# Leu-Asn

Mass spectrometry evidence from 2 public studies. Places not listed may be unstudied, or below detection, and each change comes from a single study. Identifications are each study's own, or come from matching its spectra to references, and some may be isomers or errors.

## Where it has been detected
- jejunum lumen (Homo sapiens); 1 study
- A549 cells (Homo sapiens); 1 study
- A549 cells (Homo sapiens with Rickettsia parkeri); 1 study